Macaca mulatta COX16 – Cytochrome c oxidase assembly protein COX16 homolog, mitochondrial [A0A1D5R1G0]

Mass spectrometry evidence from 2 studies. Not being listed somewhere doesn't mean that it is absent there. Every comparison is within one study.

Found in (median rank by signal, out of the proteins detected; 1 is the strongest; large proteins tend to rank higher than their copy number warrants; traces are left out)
* seminal plasma  no. 770 of 1600 (1 study)
* duodenum  no. 1700 of 5900 (1 study)
* kidney  no. 1800 of 5900 (1 study)
* adrenal gland  no. 2100 of 7100 (1 study)
* liver  no. 1900 of 4900 (1 study)
* pituitary gland  no. 2500 of 7200 (1 study)
* cecum  no. 2400 of 6500 (1 study)
* stomach  no. 2500 of 6600 (1 study)
* pancreas  no. 2300 of 5300 (1 study)
* hypothalamus  no. 2500 of 6100 (1 study)
* heart  no. 1900 of 3300 (1 study)
* carotid artery  no. 2200 of 4500 (1 study)
* fallopian tube  no. 3000 of 6400 (1 study)
* ileocecum  no. 2800 of 5300 (1 study)
* spleen  no. 3200 of 6400 (1 study)
* aortic arch  no. 3000 of 4800 (1 study)
* supramarginal gyrus  no. 3400 of 6200 (1 study)
* hippocampus  no. 3300 of 5800 (1 study)
* superior temporal gyrus  no. 3500 of 6000 (1 study)
* lung  no. 3700 of 6200 (1 study)
* thymus  no. 4200 of 6800 (1 study)